Vaginal fluid proteome of wild-caught female house mice (Mus musculus musculus) across the estrous cycle (rows 1–194 of 584)

Adult female house mice of the subspecies Mus musculus musculus were caught on farms and kept singly in an animal facility. Their vaginal fluid was collected non-invasively by gently flushing the vagina with sterile water. Each sample was assigned to proestrus, estrus or metestrus by staining a small aliquot to view nucleated and cornified epithelial cells and leukocytes. This page combines samples from all three phases to show the general protein make-up of the fluid.

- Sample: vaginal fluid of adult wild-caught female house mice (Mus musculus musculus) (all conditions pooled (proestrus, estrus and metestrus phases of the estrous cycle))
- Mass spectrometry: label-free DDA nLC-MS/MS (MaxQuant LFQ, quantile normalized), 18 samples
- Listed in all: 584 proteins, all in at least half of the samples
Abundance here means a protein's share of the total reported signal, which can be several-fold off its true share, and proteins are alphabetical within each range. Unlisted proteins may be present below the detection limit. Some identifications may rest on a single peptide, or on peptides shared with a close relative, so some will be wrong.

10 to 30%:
- Alb, Albumin
- S100a9, Protein S100-A9

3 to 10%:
- Gsto1, Glutathione S-transferase omega-1
- Krt14, Keratin, type I cytoskeletal 14
- Krt6b, Keratin, type II cytoskeletal 6B
- Krt76, Keratin, type II cytoskeletal 2 oral

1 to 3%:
- Anxa1, Annexin A1
- Ig1
- Krt1, Keratin, type II cytoskeletal 1
- Lcn2, Neutrophil gelatinase-associated lipocalin
- Ltf, Lactotransferrin
- Lyz2, Lysozyme C-2
- Ngp, Neutrophilic granule protein

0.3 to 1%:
- Actg1, Actin, cytoplasmic 2
- Anxa2, Annexin A2
- C3, Complement C3
- Fabp5, Fatty acid-binding protein 5
- H3f3a
- Hist1h2bp, Histone H2B type 1-P
- Hist1h4a
- Hist2h2ac
- Ighg, Ig gamma-2A chain C region, A allele
- Ighg1
- Igkc, Immunoglobulin kappa constant
- Pglyrp1, Peptidoglycan recognition protein 1
- Pigr, Polymeric immunoglobulin receptor
- Plet1, Placenta-expressed transcript 1 protein
- Psca, Prostate stem cell antigen
- Tf, Serotransferrin
- Ywhaz, 14-3-3 protein zeta/delta

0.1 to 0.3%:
- Aldoa, Fructose-bisphosphate aldolase A
- Anxa11, Annexin A11
- Anxa3, Annexin A3
- Arg1, Arginase-1
- Arhgdia, Rho GDP-dissociation inhibitor 1
- Arhgdib, Rho GDP-dissociation inhibitor 2
- Calm4, Calmodulin-4
- Cfb, Complement factor B
- Clca1, Calcium-activated chloride channel regulator 1
- Cotl1, Coactosin-like protein
- Ctsb, Cathepsin B
- Ctsl, Procathepsin L
- Dsg1b, Desmoglein-1-beta
- Dsp, Desmoplakin
- Ecm1, Extracellular matrix protein 1
- Eef1a1, Elongation factor 1-alpha 1
- Glrx, Glutaredoxin-1
- Gsn, Gelsolin
- Hist1h1c
- Hp, Haptoglobin
- Hpx, Hemopexin
- Ig15
- Ig6
- Ig7
- Igh-3
- Jup, Junction plakoglobin
- Lcp1, Plastin-2
- Lgals3bp, Galectin-3-binding protein
- Ly6d, Lymphocyte antigen 6D
- Lypd3, Ly6/PLAUR domain-containing protein 3
- Lyz1, Lysozyme C-1
- Pgam1, Phosphoglycerate mutase 1
- Pgd, 6-phosphogluconate dehydrogenase, decarboxylating
- Prdx1, Peroxiredoxin-1
- Rps27a, Ubiquitin-ribosomal protein eS31 fusion protein
- Sfn, 14-3-3 protein sigma
- sMUP9
- Sprr1a, Cornifin-A
- Tpi1, Triosephosphate isomerase
- Txn, Thioredoxin
- Wfdc2, WAP four-disulfide core domain protein 2

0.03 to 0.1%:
- Actc1, Actin, alpha cardiac muscle 1
- Actn4, Alpha-actinin-4
- Anpep, Aminopeptidase N
- Anxa4, Annexin A4
- Anxa5, Annexin A5
- Anxa6, Annexin A6
- Blmh, Bleomycin hydrolase
- Calr, Calreticulin
- Cap1, Adenylyl cyclase-associated protein 1
- Capg, Macrophage-capping protein
- Capza2, F-actin-capping protein subunit alpha-2
- Capzb, F-actin-capping protein subunit beta
- Cd14, Monocyte differentiation antigen CD14
- Cd177, CD177 antigen
- Cdsn, Corneodesmosin
- Ceacam2, Cell adhesion molecule CEACAM2
- Cfd, Complement factor D
- Cfh, Complement factor H
- Cfi, Complement factor I
- Cfl1, Cofilin-1
- Cp, Ceruloplasmin
- Crabp2, Cellular retinoic acid-binding protein 2
- Cst3, Cystatin-C
- Ctsd, Cathepsin D
- Cycs, Cytochrome c, somatic
- Dsc2, Desmocollin-2
- Dstn, Destrin
- Eef2, Elongation factor 2
- Eno1, Alpha-enolase
- Enpp3, Ectonucleotide pyrophosphatase/phosphodiesterase family member 3
- Ezr, Ezrin
- Fetub, Fetuin-B
- Flg, Filaggrin
- Flna, Filamin-A
- FRRS1, Ferric-chelate reductase 1
- Gapdh, Glyceraldehyde-3-phosphate dehydrogenase
- Gc, Vitamin D-binding protein
- Gdi2, Rab GDP dissociation inhibitor beta
- Gnb1, Guanine nucleotide-binding protein G(I)/G(S)/G(T) subunit beta-1
- Gsdma, Gasdermin-A
- Gsta4, Glutathione S-transferase A4
- Hnrnpa1, Heterogeneous nuclear ribonucleoprotein A1
- Hprt1, Hypoxanthine-guanine phosphoribosyltransferase
- Hsp90ab1, Heat shock protein HSP 90-beta
- Hspa5, Endoplasmic reticulum chaperone BiP
- Hspa8, Heat shock cognate 71 kDa protein
- Hspb1, Heat shock protein beta-1
- Ig13
- Ig14
- Ig16
- Ig22
- Ig5
- Klk10
- Klk13
- Klk14, Kallikrein-14
- Klk8, Kallikrein-8
- Lamp2, Lysosome-associated membrane glycoprotein 2
- Ldha, L-lactate dehydrogenase A chain
- Lgals3, Galectin-3
- Lmna, Prelamin-A/C
- Mdh1, Malate dehydrogenase, cytoplasmic
- Mmp8, Neutrophil collagenase
- Mmp9, Matrix metalloproteinase-9
- Mpo, Myeloperoxidase
- Myh9, Myosin-9
- Nccrp1, F-box only protein 50
- Nme1, Nucleoside diphosphate kinase A
- Nme2, Nucleoside diphosphate kinase B
- Npc2, NPC intracellular cholesterol transporter 2
- Obp5
- Pdia3, Protein disulfide-isomerase A3
- Pfn1, Profilin-1
- Pgk1, Phosphoglycerate kinase 1
- Pkm, Pyruvate kinase PKM
- Pkp1, Plakophilin-1
- Ppia, Peptidyl-prolyl cis-trans isomerase A
- Prdx2, Peroxiredoxin-2
- Prdx5, Peroxiredoxin-5, mitochondrial
- Prdx6, Peroxiredoxin-6
- Prep, Prolyl endopeptidase
- Prss27, Serine protease 27
- Prtn3, Myeloblastin
- Psma6, Proteasome subunit alpha type-6
- Qsox1, Sulfhydryl oxidase 1
- Rptn, Repetin
- S100a6, Protein S100-A6
- Serpinb10, Serpin B10
- Serpinb1a, Leukocyte elastase inhibitor A
- Set, Protein SET
- Slpi, Antileukoproteinase
- Stfa1, Stefin-1
- Taldo1, Transaldolase
- Tgm1, Protein-glutamine gamma-glutamyltransferase K
- Tuba1b, Tubulin alpha-1B chain
- Upp2, Uridine phosphorylase 2
- Vcl, Vinculin
- Ywhag, 14-3-3 protein gamma

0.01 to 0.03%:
- Capza1, F-actin-capping protein subunit alpha-1
- Cd55, Complement decay-accelerating factor, GPI-anchored
- Clu, Clusterin
- Ctsh, Pro-cathepsin H
- Dnase1, Deoxyribonuclease-1
- Dsg3, Desmoglein-3
- Ggh, Gamma-glutamyl hydrolase
- Hnrnpa2b1, Heterogeneous nuclear ribonucleoproteins A2/B1
- Ig3
- Itgb2, Integrin beta-2
- Lmnb1, Lamin-B1
- Ly6g6c, Lymphocyte antigen 6 complex locus protein G6c
- P4hb, Protein disulfide-isomerase
- Park7, Parkinson disease protein 7 homolog
- Plg, Plasminogen
- Rbp2, Retinol-binding protein 2
- Serpina3k, Serine protease inhibitor A3K
- Serpinb11, Serpin B11
- Sod1, Superoxide dismutase [Cu-Zn]
- Sumo2, Small ubiquitin-related modifier 2
- Tgm3, Protein-glutamine gamma-glutamyltransferase E
- Vdac1, Non-selective voltage-gated ion channel VDAC1
- Wdr1, WD repeat-containing protein 1
- Ywhab, 14-3-3 protein beta/alpha
- Ywhae, 14-3-3 protein epsilon
- Ywhah, 14-3-3 protein eta

The calcium-binding inflammatory protein S100a9 leads the list, followed by albumin and keratins of stratified squamous epithelium (Krt6b, Krt14, Krt76, Krt1). Neutrophil and antimicrobial proteins are prominent, including lactotransferrin, lysozyme, Lcn2, Ngp and Pglyrp1, as expected in a mucosa patrolled by leukocytes and colonised by bacteria. Plasma proteins such as albumin, serotransferrin, haptoglobin, hemopexin and complement C3 show that the lavage also carries serum transudate, and a lavage mixes secreted proteins with those from shed and cornified cells, whose share varies with the cycle phase. The 18 samples come from only six females, each sampled once in each of the three phases, so they are repeat samples from six individuals rather than 18 independent animals.